Chlorocebus sabaeus Ring finger protein 1 (RING1)

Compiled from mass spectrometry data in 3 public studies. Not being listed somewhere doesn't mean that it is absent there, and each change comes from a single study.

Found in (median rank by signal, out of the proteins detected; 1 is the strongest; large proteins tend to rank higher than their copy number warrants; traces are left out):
- Vero E6 cells	rank 2000 of 6100 (1 study)
- Vero E6 cells (Chlorocebus sabaeus with Severe acute respiratory syndrome coronavirus 2)	rank 2300 of 5300 (2 studies, 2000 to 2500)
- COS-7 cells	rank 3600 of 7900 (1 study)